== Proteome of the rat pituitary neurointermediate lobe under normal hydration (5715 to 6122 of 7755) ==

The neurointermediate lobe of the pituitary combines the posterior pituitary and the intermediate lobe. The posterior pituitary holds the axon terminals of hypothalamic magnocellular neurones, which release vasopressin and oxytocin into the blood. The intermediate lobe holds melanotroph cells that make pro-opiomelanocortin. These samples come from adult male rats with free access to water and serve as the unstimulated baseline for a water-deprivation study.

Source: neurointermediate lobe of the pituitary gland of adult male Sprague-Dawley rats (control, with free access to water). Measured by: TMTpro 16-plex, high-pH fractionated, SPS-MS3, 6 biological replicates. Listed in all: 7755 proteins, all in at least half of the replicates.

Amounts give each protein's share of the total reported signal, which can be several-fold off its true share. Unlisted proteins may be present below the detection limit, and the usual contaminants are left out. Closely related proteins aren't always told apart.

5715. Ipcef1 Interactor protein for cytohesin exchange factors 1 — 26 ppm
5716. Mief1 Mitochondrial dynamics protein MID51 — 26 ppm
5717. Setl1 Liver regeneration related protein LRRGR00002 — 26 ppm
5718. Timm8b Mitochondrial import inner membrane translocase subunit Tim8 B — 26 ppm
5719. Tbc1d1 TBC1 domain family member 1 — 26 ppm
5720. Olfm2 Noelin-2 — 26 ppm
5721. Asb1 Ankyrin repeat and SOCS box-containing 1 — 26 ppm
5722. Rnf150 Ring finger protein 150 — 26 ppm
5723. Mllt11 Protein AF1q — 26 ppm
5724. Ccdc23 Small vasohibin-binding protein — 26 ppm
5725. Tuba1c Tubulin alpha-1C chain — 26 ppm
5726. Setd2 SET domain-containing protein 2 — 26 ppm
5727. Cox16 Cytochrome c oxidase assembly protein COX16 homolog, mitochondrial — 26 ppm
5728. D4A647 Uncharacterized protein — 26 ppm
5729. LOC497733 Furin — 26 ppm
5730. Morc2 MORC family CW-type zinc finger 2 — 26 ppm
5731. Sat2 Spermidine/spermine N1-acetyl transferase 2 (Predicted), isoform CRA_a — 26 ppm
5732. Scap Sterol regulatory element-binding protein cleavage-activating protein — 26 ppm
5733. Rhoj Ras homolog family member J — 26 ppm
5734. Pdgfra Platelet-derived growth factor receptor alpha — 26 ppm
5735. Abi2 Abl-interactor 2 — 26 ppm
5736. LOC100910755 RUN and FYVE domain-containing protein 2-like — 26 ppm
5737. Sdhaf2 Succinate dehydrogenase assembly factor 2, mitochondrial — 26 ppm
5738. Thada THADA, armadillo repeat-containing — 26 ppm
5739. Slc16a10 Monocarboxylate transporter 10 — 26 ppm
5740. Bloc1s4 Biogenesis of lysosomal organelles complex 1 subunit 4 — 26 ppm
5741. Cd93 Complement component C1q receptor — 26 ppm
5742. Patj InaD-like protein — 26 ppm
5743. Rfc3 Replication factor C (Activator 1) 3 — 26 ppm
5744. Vamp4 Vesicle-associated membrane protein 4 — 26 ppm
5745. Dctn5 Dynactin 5 — 26 ppm
5746. Mcm3ap Minichromosome maintenance complex component 3-associated protein — 26 ppm
5747. Cntfr Ciliary neurotrophic factor receptor subunit alpha — 26 ppm
5748. Cyp7b1 25-hydroxycholesterol 7-alpha-hydroxylase — 26 ppm
5749. RGD1306058 Caspase recruitment domain family, member 19 — 26 ppm
5750. Lzts2 Leucine zipper putative tumor suppressor 2 — 26 ppm
5751. Saa4 Serum amyloid A protein — 26 ppm
5752. Crip1 Cysteine-rich protein 1 — 26 ppm
5753. Taf10 Transcription initiation factor TFIID subunit 10 — 26 ppm
5754. Ksr1 Kinase suppressor of ras 1 — 25 ppm
5755. Zfp346 Zinc finger protein 346 — 25 ppm
5756. Otud7b Ubiquitinyl hydrolase 1 — 25 ppm
5757. Dcun1d2 DCN1-like protein — 25 ppm
5758. Ptp4a1 Protein tyrosine phosphatase type IVA 1 — 25 ppm
5759. Hspbp1 Hsp70-binding protein 1 — 25 ppm
5760. Triap1 TP53 regulated inhibitor of apoptosis 1 — 25 ppm
5761. Ptprg Protein-tyrosine-phosphatase — 25 ppm
5762. Kirrel1 Kin of IRRE-like protein 1 — 25 ppm
5763. Ankrd44 Ankyrin repeat domain 44 — 25 ppm
5764. Dnajc12 DnaJ homolog subfamily C member 12 — 25 ppm
5765. Ankrd50 Ankyrin repeat domain 50 — 25 ppm
5766. Mrps2 Mitochondrial ribosomal protein S2 — 25 ppm
5767. Lamc3 Laminin subunit gamma 3 — 25 ppm
5768. Coa5 Cytochrome c oxidase assembly factor 5 — 25 ppm
5769. Mtss2 MTSS I-BAR domain-containing 2 — 25 ppm
5770. Acot2 Acyl-coenzyme A thioesterase 2, mitochondrial — 25 ppm
5771. Samd8 RCG41866, isoform CRA_b — 25 ppm
5772. Slu7 Pre-mRNA-splicing factor SLU7 — 25 ppm
5773. Helb DNA helicase B — 25 ppm
5774. Tmem165 Putative divalent cation/proton antiporter TMEM165 — 25 ppm
5775. Lancl3 LanC-like 3 — 25 ppm
5776. Kbtbd3 Kelch repeat and BTB (POZ) domain containing 3 (Predicted), isoform CRA_a — 25 ppm
5777. Bri3bp BRI3-binding protein — 25 ppm
5778. Tstd3 Similar to CG12279-PA — 25 ppm
5779. G3V9J1 Uncharacterized protein — 25 ppm
5780. Hook2 Hook2 protein — 25 ppm
5781. Mxra7 Matrix-remodeling-associated 7 — 25 ppm
5782. Fmnl3 Formin-like 3 — 25 ppm
5783. Ubap2 Ubiquitin-associated protein 2 — 25 ppm
5784. Itpr2 Inositol 1,4,5-trisphosphate-gated calcium channel ITPR2 — 25 ppm
5785. Ctdspl2 CTD small phosphatase-like protein 2 — 25 ppm
5786. Ccdc3 Coiled-coil domain-containing 3 — 25 ppm
5787. Ccdc53 Coiled-coil domain-containing protein 53 — 25 ppm
5788. Repin1 DNA-binding protein REPIN1 — 25 ppm
5789. Rcsd1 RCSD domain containing 1 (Predicted), isoform CRA_a — 25 ppm
5790. Fkbp14 Peptidylprolyl isomerase — 25 ppm
5791. Htra1 Serine protease HTRA1 — 25 ppm
5792. RGD1562533 Microtubule-associated scaffold protein 2 — 25 ppm
5793. Rtn4rl1 Reticulon-4 receptor-like 1 — 25 ppm
5794. Fbxl3-ps1 F-box and leucine-rich repeat protein 21 — 25 ppm
5795. Alg3 Dol-P-Man:Man(5)GlcNAc(2)-PP-Dol alpha-1,3-mannosyltransferase — 25 ppm
5796. Nek1 NIMA-related kinase 1 — 25 ppm
5797. M0R816 Ig-like domain-containing protein — 25 ppm
5798. RGD1564053 Similar to human chromosome 8 open reading frame 34 — 25 ppm
5799. Znf672 Zinc finger protein 672 — 25 ppm
5800. Anp32b Acidic leucine-rich nuclear phosphoprotein 32 family member B — 25 ppm
5801. Gpalpp1 GPALPP motifs-containing protein 1 — 25 ppm
5802. Nsg1 Neuronal vesicle trafficking-associated protein 1 — 25 ppm
5803. Xrcc6bp1 Mitochondrial inner membrane protease ATP23 — 25 ppm
5804. Tfe3 Transcription factor-binding to IGHM enhancer 3 — 25 ppm
5805. RGD1309410 Single-pass membrane and coiled-coil domain-containing protein 4 — 25 ppm
5806. Shoc2 Leucine-rich repeat protein SHOC-2 — 25 ppm
5807. Apoa2 Apolipoprotein A-II — 25 ppm
5808. Mpv17 Protein Mpv17 — 25 ppm
5809. Xylt1 Xylosyltransferase 1 — 25 ppm
5810. LOC691984 Glypican 6 — 25 ppm
5811. Nkiras1 NFKB inhibitor interacting Ras-like protein 1 (Predicted), isoform CRA_a — 25 ppm
5812. Prkag2 Protein kinase AMP-activated non-catalytic subunit gamma 2 — 25 ppm
5813. Uimc1 BRCA1-A complex subunit RAP80 — 25 ppm
5814. Kank1 KN motif and ankyrin repeat domains 1 — 25 ppm
5815. Nbl1 Neuroblastoma suppressor of tumorigenicity 1 — 25 ppm
5816. Gtf2f1 General transcription factor IIF subunit 1 — 25 ppm
5817. Sirt1 NAD-dependent protein deacetylase sirtuin-1 — 25 ppm
5818. Fbln2 Fibulin 2 — 25 ppm
5819. Aqp1 Aquaporin-1 — 25 ppm
5820. Slc1a2 Amino acid transporter — 25 ppm
5821. Mrpl34 39S ribosomal protein L34, mitochondrial — 25 ppm
5822. Psph Phosphoserine phosphatase — 25 ppm
5823. Ndufb3 Complex I-B12 — 25 ppm
5824. P20767 Ig lambda-2 chain C region — 25 ppm
5825. LOC679312 Tubulin beta chain — 25 ppm
5826. LOC102546963 Uncharacterized protein — 25 ppm
5827. Gnpat Dihydroxyacetone phosphate acyltransferase — 25 ppm
5828. Ncoa1 Nuclear receptor coactivator — 25 ppm
5829. Bace1 Beta-secretase 1 — 25 ppm
5830. Ahdc1 AT hook, DNA-binding motif,-containing 1 — 25 ppm
5831. RGD1309821 Myogenesis-regulating glycosidase — 25 ppm
5832. LOC684509 Complex I-B9 — 25 ppm
5833. Tmcc1 Transmembrane and coiled-coil domain family 1 — 25 ppm
5834. Bet1l BET1-like protein — 25 ppm
5835. Kcnq2 Potassium voltage-gated channel subfamily KQT member 2 — 24 ppm
5836. Adcy3 Adenylate cyclase type 3 — 24 ppm
5837. Dnmbp Dynamin-binding protein — 24 ppm
5838. Vma21 Vacuolar ATPase assembly integral membrane protein VMA21 — 24 ppm
5839. Als2 Alsin — 24 ppm
5840. Mertk Tyrosine-protein kinase Mer — 24 ppm
5841. Obsl1 Obscurin-like protein 1 — 24 ppm
5842. Atg2a Autophagy-related 2A — 24 ppm
5843. Emc2 ER membrane protein complex subunit 2 — 24 ppm
5844. Dhcr7 7-dehydrocholesterol reductase — 24 ppm
5845. Maz MYC-associated zinc finger protein — 24 ppm
5846. Ccdc12 Coiled-coil domain containing 12 (Predicted), isoform CRA_a — 24 ppm
5847. Amz2 Archaemetzincin-2 — 24 ppm
5848. Ddx19b RNA helicase — 24 ppm
5849. Cit Citron rho-interacting kinase — 24 ppm
5850. Chtop Chromatin target of PRMT1-like 1 — 24 ppm
5851. Phactr2 Phosphatase and actin regulator 2 — 24 ppm
5852. Pold2 DNA polymerase delta subunit 2 — 24 ppm
5853. Thoc7 THO complex subunit 7 homolog — 24 ppm
5854. Znf22 Zinc finger protein 22 — 24 ppm
5855. Map4k4 Mitogen-activated protein kinase kinase kinase kinase 4 — 24 ppm
5856. Sike1 Suppressor of IKBKE 1 — 24 ppm
5857. Gtpbp3 5-taurinomethyluridine-[tRNA] synthase subunit GTPB3, mitochondrial — 24 ppm
5858. Ntn1 Netrin-1 — 24 ppm
5859. Wipf3 WAS/WASL-interacting protein family member 3 — 24 ppm
5860. Pde10a Phosphodiesterase — 24 ppm
5861. Shisa6 Shisa family member 6 — 24 ppm
5862. Sec61a2 SEC61 translocon subunit alpha 2 — 24 ppm
5863. Cirh1a Cirrhosis, autosomal recessive 1A (Human) — 24 ppm
5864. Kif16b Kinesin family member 16B — 24 ppm
5865. Kcnh1 Voltage-gated delayed rectifier potassium channel KCNH1 — 24 ppm
5866. Tek Receptor protein-tyrosine kinase — 24 ppm
5867. Pvrl3 Nectin cell adhesion molecule 3 — 24 ppm
5868. RGD1566265 Similar to RIKEN cDNA 2610002M06 — 24 ppm
5869. Sp110 Sp110 nuclear body protein — 24 ppm
5870. Sf3b6 Splicing factor 3B, subunit 6 — 24 ppm
5871. Tekt2 Tektin-2 — 24 ppm
5872. Fzd7 Frizzled class receptor 7 — 24 ppm
5873. LOC686999 LOC686999 protein — 24 ppm
5874. Nos3 Nitric oxide synthase — 24 ppm
5875. Plxnd1 Plexin D1 — 24 ppm
5876. Rnf167 E3 ubiquitin-protein ligase RNF167 — 24 ppm
5877. LOC690082 Uncharacterized protein — 24 ppm
5878. Adck5 AarF domain-containing kinase 5 — 24 ppm
5879. Becn1 Beclin-1 — 24 ppm
5880. Myo9a Unconventional myosin-IXa — 24 ppm
5881. Usp9y Ubiquitinyl hydrolase 1 — 24 ppm
5882. Atg5 Autophagy protein 5 — 24 ppm
5883. Cd9 Tetraspanin — 24 ppm
5884. Parvb Parvin, beta — 24 ppm
5885. Aox1 Aldehyde oxidase 1 — 24 ppm
5886. Fam234b Protein FAM234B — 24 ppm
5887. Tgfb1i1 Transforming growth factor beta-1-induced transcript 1 protein — 24 ppm
5888. Pard6b Par-6 (Partitioning defective 6) homolog beta (C. elegans) (Predicted) — 24 ppm
5889. Txndc15 Thioredoxin domain-containing protein 15 — 24 ppm
5890. RT1-Db MHC class II antigen — 24 ppm
5891. Tmem237 Transmembrane protein 237 — 24 ppm
5892. Katna1 Katanin p60 ATPase-containing subunit A1 — 24 ppm
5893. LOC100363275 Adhesion G protein-coupled receptor A2 — 24 ppm
5894. Rpp25l Ribonuclease P/MRP subunit p25-like — 24 ppm
5895. Mb Myoglobin — 24 ppm
5896. Large LARGE xylosyl- and glucuronyltransferase 1 — 24 ppm
5897. LOC100366017 Ube2e2 protein — 24 ppm
5898. Sema3f Semaphorin 3F — 24 ppm
5899. Kat7 Histone acetyltransferase — 24 ppm
5900. Cryab Alpha-crystallin B chain — 24 ppm
5901. Lgals5 Galectin-5 — 24 ppm
5902. Aass Alpha-aminoadipic semialdehyde synthase, mitochondrial — 24 ppm
5903. Smim12 Small integral membrane protein 12 — 24 ppm
5904. Msantd2 Myb/SANT DNA binding domain containing 2 — 24 ppm
5905. Cnnm4 Metal transporter CNNM4 — 24 ppm
5906. Slc1a4 Neutral amino acid transporter ASCT1 — 24 ppm
5907. RGD1562284 Glutaminyl-peptide cyclotransferase — 24 ppm
5908. Ctc1 CST complex subunit CTC1 — 24 ppm
5909. Scn2b Sodium channel beta 2 subunit — 23 ppm
5910. Mbrl Transmembrane protein 259 — 23 ppm
5911. Prkaa2 5'-AMP-activated protein kinase catalytic subunit alpha-2 — 23 ppm
5912. Mrc1 Mannose receptor, C type 1 — 23 ppm
5913. Slc25a35 Similar to solute carrier family 25, member 35, isoform CRA_a — 23 ppm
5914. Ddx3x RNA helicase — 23 ppm
5915. Dohh Deoxyhypusine hydroxylase — 23 ppm
5916. Stx6 Syntaxin-6 — 23 ppm
5917. Cox4i2 Cytochrome c oxidase subunit 4 isoform 2, mitochondrial — 23 ppm
5918. Pdrg1 p53 and DNA damage-regulated protein 1 — 23 ppm
5919. Yrdc Threonylcarbamoyl-AMP synthase — 23 ppm
5920. Nadk NAD(+) kinase — 23 ppm
5921. Vamp8 Vesicle-associated membrane protein 8 — 23 ppm
5922. Acbd5 Acyl-CoA-binding domain-containing protein 5 — 23 ppm
5923. Arl10 ADP-ribosylation factor-like 10 — 23 ppm
5924. Tead1 TEF-1 theta — 23 ppm
5925. LOC501681 Hemoglobin subunit theta 1B — 23 ppm
5926. Limd1 LIM domain-containing protein 1 — 23 ppm
5927. Zfyve9 Zinc finger FYVE domain-containing protein — 23 ppm
5928. Ubp1 Upstream-binding protein 1 — 23 ppm
5929. Pitpnm2 Phosphatidylinositol transfer protein, membrane-associated 2 — 23 ppm
5930. Prpf38b Pre-mRNA-splicing factor 38B — 23 ppm
5931. Stk24 Serine/threonine-protein kinase 24 — 23 ppm
5932. Smc5 Structural maintenance of chromosomes protein 5 — 23 ppm
5933. Srsf6 Serine/arginine-rich splicing factor 6 — 23 ppm
5934. Fbxw11 F-box and WD repeat domain-containing 11 — 23 ppm
5935. Spcs1 Microsomal signal peptidase 12 kDa subunit — 23 ppm
5936. Polr3h Polr3h protein — 23 ppm
5937. Ankrd52 Ankyrin repeat domain 52 — 23 ppm
5938. Vps54 Vacuolar protein sorting-associated protein 54 — 23 ppm
5939. Akr1b10 Aldo-keto reductase family 1, member B10 (Aldose reductase) — 23 ppm
5940. Kctd14 Potassium channel tetramerization domain-containing 14 — 23 ppm
5941. Gabarapl1 Gamma-aminobutyric acid receptor-associated protein-like 1 — 23 ppm
5942. S100a4 Protein S100-A4 — 23 ppm
5943. Anks3 Ankyrin repeat and SAM domain-containing protein 3 — 23 ppm
5944. Cnih4 Cornichon family AMPA receptor auxiliary protein 4 — 23 ppm
5945. Rabepk Rab9 effector protein with kelch motifs — 23 ppm
5946. Itfg2 Integrin alpha FG-GAP repeat-containing 2 — 23 ppm
5947. Fez2 Fasciculation and elongation protein zeta 2 splicing variant 2 — 23 ppm
5948. Fgd2 FYVE, RhoGEF and PH domain-containing 2 — 23 ppm
5949. Mtpap Mitochondrial poly(A) polymerase — 23 ppm
5950. Ddc Aromatic L-amino acid decarboxylase — 23 ppm
5951. Mrto4 Ribosome assembly factor mrt4 — 23 ppm
5952. Ergic2 ERGIC and golgi 2 — 23 ppm
5953. Nol10 Nucleolar protein 10 — 23 ppm
5954. Dab2 Disabled homolog 2 — 23 ppm
5955. Ca8 Carbonic anhydrase-related protein — 23 ppm
5956. Tmem41b Transmembrane protein 41B — 23 ppm
5957. Efemp1 EGF-containing fibulin-like extracellular matrix protein 1 — 23 ppm
5958. Foxred1 FAD-dependent oxidoreductase domain containing 1 — 23 ppm
5959. Aldh1l2 10-formyltetrahydrofolate dehydrogenase — 23 ppm
5960. Bcl7b BAF chromatin-remodeling complex subunit BCL7B — 23 ppm
5961. Uhrf1bp1 UHRF1-binding protein 1 — 23 ppm
5962. Usp6nl USP6 N-terminal like (Predicted), isoform CRA_a — 23 ppm
5963. Ythdf2 YTH domain family 2 (Predicted) — 23 ppm
5964. Mrpl54 Mitochondrial ribosomal protein L54 — 23 ppm
5965. Ppil4 Peptidyl-prolyl cis-trans isomerase — 23 ppm
5966. Pum2 Pumilio 2 (Drosophila) — 23 ppm
5967. Rps26 Small ribosomal subunit protein eS26 — 23 ppm
5968. Vangl2 Vang-like protein 2 — 23 ppm
5969. Ppp1r14b Protein phosphatase 1 regulatory subunit 14B — 23 ppm
5970. Gale UDP-glucose 4-epimerase — 23 ppm
5971. Map3k3 Map3k3 protein — 23 ppm
5972. Atp5f1e ATP synthase F(1) complex subunit epsilon, mitochondrial — 23 ppm
5973. Alg9 Mannosyltransferase — 23 ppm
5974. Uqcrq Cytochrome b-c1 complex subunit 8 — 23 ppm
5975. Fastkd2 FAST kinase domain-containing protein 2, mitochondrial — 23 ppm
5976. Bscl2 Seipin — 23 ppm
5977. Pcdh8 Protocadherin-8 — 23 ppm
5978. Ftsj1 Putative tRNA (cytidine(32)/guanosine(34)-2'-O)-methyltransferase — 23 ppm
5979. Tmem109 Voltage-gated monoatomic cation channel TMEM109 — 23 ppm
5980. Exosc1 Exosome component 1 — 23 ppm
5981. Dcp1a Decapping mRNA 1A — 23 ppm
5982. Rc3h2 RING-type E3 ubiquitin transferase — 23 ppm
5983. Arhgap39 Rho GTPase-activating protein 39 — 23 ppm
5984. Nck2 Cytoplasmic protein — 23 ppm
5985. Steap3 Metalloreductase STEAP3 — 23 ppm
5986. Mrps18b 28S ribosomal protein S18-2, mitochondrial — 22 ppm
5987. Mapk12 Mitogen-activated protein kinase 12 — 22 ppm
5988. Pld1 Phospholipase — 22 ppm
5989. Tmem178a Transmembrane protein 178A — 22 ppm
5990. Rin3 Ras and Rab interactor 3 — 22 ppm
5991. LOC690871 NADH:ubiquinone oxidoreductase complex assembly factor 8 — 22 ppm
5992. Lrrc75a Leucine-rich repeat-containing 75A — 22 ppm
5993. P2rx4 P2X purinoceptor 4 — 22 ppm
5994. Zfp94 Zinc finger protein 61 — 22 ppm
5995. Ifih1 RNA helicase — 22 ppm
5996. Kit Mast/stem cell growth factor receptor — 22 ppm
5997. Ralgps2 Ral GEF with PH domain and SH3-binding motif 2 — 22 ppm
5998. Zfp593 Zinc finger protein 593 — 22 ppm
5999. Usp54 Inactive ubiquitin carboxyl-terminal hydrolase 54 — 22 ppm
6000. Fcgrt IgG receptor FcRn large subunit p51 — 22 ppm
6001. Fhl3 Four and a half LIM domains 3 — 22 ppm
6002. Nudt19 Acyl-coenzyme A diphosphatase NUDT19 — 22 ppm
6003. Ttc7b Tetratricopeptide repeat domain 7B — 22 ppm
6004. Rp2 Protein XRP2 — 22 ppm
6005. Apoc2 Apolipoprotein C-II — 22 ppm
6006. Taf4 TATA-box binding protein associated factor 4 — 22 ppm
6007. Lyz1 Lysozyme C-1 — 22 ppm
6008. Bri3 Membrane protein BRI3 — 22 ppm
6009. Orai1 Calcium release-activated calcium modulator 1 — 22 ppm
6010. Pdgfa Platelet-derived growth factor subunit A — 22 ppm
6011. Lrp8 LDL receptor-related protein 8 — 22 ppm
6012. Shc1 SHC-transforming protein 1 — 22 ppm
6013. Fam221a Protein FAM221A — 22 ppm
6014. Grk5 G protein-coupled receptor kinase — 22 ppm
6015. Rbm28 RNA binding motif protein 28 (Predicted), isoform CRA_b — 22 ppm
6016. Fbxw17 F-box and WD-40 domain protein 17 — 22 ppm
6017. Arsg Arylsulfatase G — 22 ppm
6018. Scamp2 Secretory carrier-associated membrane protein — 22 ppm
6019. Neu1 Exo-alpha-sialidase — 22 ppm
6020. Ccdc109b Calcium uniporter regulatory subunit MCUb — 22 ppm
6021. Glcci1 Glucocorticoid-induced 1 — 22 ppm
6022. Mark1 Non-specific serine/threonine protein kinase — 22 ppm
6023. Ube2d1 Ubiquitin-conjugating enzyme E2 D1 — 22 ppm
6024. F1LUD3 Uncharacterized protein — 22 ppm
6025. Polr1b DNA-directed RNA polymerase subunit beta — 22 ppm
6026. Gemin6 Gem (Nuclear organelle) associated protein 6, isoform CRA_a — 22 ppm
6027. Kpna1 Importin subunit alpha-5 — 22 ppm
6028. Lsm7 LSM7 homolog, U6 small nuclear RNA and mRNA degradation-associated — 22 ppm
6029. Sqle Squalene monooxygenase — 22 ppm
6030. Mrps16 Mitochondrial ribosomal protein S16 — 22 ppm
6031. Ctu2 Cytoplasmic tRNA 2-thiolation protein 2 — 22 ppm
6032. Rnf141 RING finger protein 141 — 22 ppm
6033. Elmo3 Engulfment and cell motility protein 3 — 22 ppm
6034. Acbd4 Acyl-CoA-binding domain-containing protein 4 — 22 ppm
6035. Phf8 PHD finger protein 8 — 22 ppm
6036. Nudt13 NAD(+) diphosphatase — 22 ppm
6037. Phactr1 Phosphatase and actin regulator 1 — 22 ppm
6038. Prxl2b Prostamide/prostaglandin F synthase — 22 ppm
6039. Nprl3 NPR3-like, GATOR1 complex subunit — 22 ppm
6040. Ccnd3 G1/S-specific cyclin-D3 — 22 ppm
6041. Hdac5 Histone deacetylase — 22 ppm
6042. Drosha Drosha ribonuclease III — 22 ppm
6043. Slc30a7 Zinc transporter 7 — 22 ppm
6044. Crybg3 Crystallin beta-gamma domain containing 3 — 22 ppm
6045. Tnfrsf21 Tumor necrosis factor receptor superfamily member 21 — 22 ppm
6046. Igfals Insulin-like growth factor-binding protein complex acid labile subunit — 22 ppm
6047. Slc25a15 Mitochondrial ornithine transporter 1 — 22 ppm
6048. Csf1r Macrophage colony-stimulating factor 1 receptor — 22 ppm
6049. Cic Capicua transcriptional repressor — 22 ppm
6050. Tada3 Transcriptional adapter 3 — 22 ppm
6051. Apom Apolipoprotein M — 22 ppm
6052. Mrpl23 Large ribosomal subunit protein uL23m — 22 ppm
6053. Rarres2 Chemerin — 22 ppm
6054. Rasip1 Ras interacting protein 1 (Predicted), isoform CRA_a — 22 ppm
6055. Noct Nocturnin — 22 ppm
6056. Neb Nebulin — 22 ppm
6057. LOC680432 C-1-tetrahydrofolate synthase, cytoplasmic — 22 ppm
6058. Q6TUE5 LINE-1 retrotransposable element ORF1 protein — 22 ppm
6059. Ppp1r37 Protein phosphatase 1 regulatory subunit 37 — 22 ppm
6060. Dhrs13 Dehydrogenase/reductase 13 — 22 ppm
6061. Timp3 Metalloproteinase inhibitor 3 — 21 ppm
6062. Amdhd2 N-acetylglucosamine-6-phosphate deacetylase — 21 ppm
6063. Zfp512b Uridine kinase-like 1 (Predicted) — 21 ppm
6064. Mto1 Protein MTO1 homolog, mitochondrial — 21 ppm
6065. Map1lc3b2 Microtubule-associated protein 1 light chain 3 beta 2 — 21 ppm
6066. Drap1 Dr1-associated corepressor — 21 ppm
6067. Map9 Microtubule-associated protein 9 — 21 ppm
6068. Galt Galactose-1-phosphate uridylyltransferase — 21 ppm
6069. Gucy1b2 Guanylate cyclase — 21 ppm
6070. Bre 39S ribosomal protein L33, mitochondrial — 21 ppm
6071. Hgfac HGF activator — 21 ppm
6072. Ttc13 Tetratricopeptide repeat domain 13 — 21 ppm
6073. Sowahc — 21 ppm
6074. Klhdc7a Kelch domain-containing 7A — 21 ppm
6075. Tmcc2 Similar to RIKEN cDNA 1110063G11 (Predicted) — 21 ppm
6076. Sap30bp SAP30 binding protein (Predicted), isoform CRA_a — 21 ppm
6077. Ugdh UDP-glucose 6-dehydrogenase — 21 ppm
6078. Surf2 Surfeit 2 — 21 ppm
6079. F1M3U4 Gp_dh_N domain-containing protein — 21 ppm
6080. Pigr Polymeric immunoglobulin receptor — 21 ppm
6081. Fbn2 Fibrillin-2 — 21 ppm
6082. Bms1 Bms1 protein — 21 ppm
6083. Rfc5 Replication factor C (Activator 1) 5 — 21 ppm
6084. Wdr60 WD repeat domain 60 — 21 ppm
6085. Nsa2 Ribosome biogenesis protein NSA2 homolog — 21 ppm
6086. Mmaa Metabolism of cobalamin-associated A — 21 ppm
6087. Copz2 Coatomer subunit zeta — 21 ppm
6088. Gopc Golgi associated PDZ and coiled-coil motif containing (Predicted) — 21 ppm
6089. LOC100911235 Mediator of RNA polymerase II transcription subunit 7 — 21 ppm
6090. Rabgap1l RAB GTPase-activating protein 1-like — 21 ppm
6091. RragB Ras-related GTP-binding protein B — 21 ppm
6092. RGD1306215 PAXX, non-homologous end joining factor — 21 ppm
6093. Tsc22d4 TSC22 domain family protein 4 — 21 ppm
6094. St3gal6 ST3 beta-galactoside alpha-2,3-sialyltransferase 6 — 21 ppm
6095. RGD1310313 RCG50292, isoform CRA_a — 21 ppm
6096. Znf148 Zinc finger protein 148 — 21 ppm
6097. Hmha1 Histocompatibility (Minor) HA-1 (Predicted), isoform CRA_b — 21 ppm
6098. Taf6l TAF6-like RNA polymerase II, p300/CBP-associated factor (PCAF)-associated factor (Predicted) — 21 ppm
6099. Disp2 Dispatched RND transporter family member 2 — 21 ppm
6100. Ift46 Intraflagellar transport protein 46 homolog — 21 ppm
6101. Lix1l LIX1-like protein — 21 ppm
6102. Rab3il1 Guanine nucleotide exchange factor for Rab-3A — 21 ppm
6103. Sv2c Synaptic vesicle glycoprotein 2C — 21 ppm
6104. Rtp4 Receptor (chemosensory) transporter protein 4 — 21 ppm
6105. Accs Accs protein — 21 ppm
6106. Pex11b Peroxisomal biogenesis factor 11 beta — 21 ppm
6107. Adhfe1 Hydroxyacid-oxoacid transhydrogenase, mitochondrial — 21 ppm
6108. Ncor1 Nuclear receptor corepressor 1 — 21 ppm
6109. Scamp5 Secretory carrier-associated membrane protein — 21 ppm
6110. Lsg1 Large subunit GTPase 1 homolog — 21 ppm
6111. Osbpl5 Oxysterol-binding protein — 21 ppm
6112. Max Protein max — 21 ppm
6113. Zc3h6 Zinc finger CCCH type containing 6 (Predicted) — 21 ppm
6114. Ptov1 Prostate tumor-overexpressed gene 1 protein homolog — 21 ppm
6115. Tmem106b Transmembrane protein 106B — 21 ppm
6116. P4htm Prolyl 4-hydroxylase, transmembrane — 21 ppm
6117. Tcf20 Transcription factor 20 — 21 ppm
6118. Cyld Deubiquitinating enzyme CYLD — 21 ppm
6119. Sh3bp4 SH3 domain-binding protein 4 — 21 ppm
6120. Ostc Oligosaccharyltransferase complex subunit OSTC — 21 ppm
6121. Ftsj3 pre-rRNA 2'-O-ribose RNA methyltransferase FTSJ3 — 21 ppm
6122. Cdk5rap1 Mitochondrial tRNA methylthiotransferase CDK5RAP1 — 21 ppm